HexCer 18:0;O2/23:0;O

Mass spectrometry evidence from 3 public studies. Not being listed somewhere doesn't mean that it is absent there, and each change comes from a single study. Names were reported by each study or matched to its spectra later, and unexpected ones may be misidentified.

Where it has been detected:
superior frontal white matter (Homo sapiens) [1 study]
superior parietal white matter (Homo sapiens) [1 study]
dorsolateral prefrontal cortex (Homo sapiens) [1 study]
liver (Mus musculus) [1 study]
brain (Mus musculus) [1 study]